## ppsA, phosphoenolpyruvate synthase in Azotobacter vinelandii

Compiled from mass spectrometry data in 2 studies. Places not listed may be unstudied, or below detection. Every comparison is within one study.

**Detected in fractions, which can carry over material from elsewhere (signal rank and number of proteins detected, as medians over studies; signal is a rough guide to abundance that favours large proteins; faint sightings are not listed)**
* cultured cells, cytoplasm: no. 140 of 750 (1 study)
* cultured cells, outer membrane: no. 120 of 430 (1 study)
* cultured cells, partially purified extract: no. 390 of 1300 (1 study)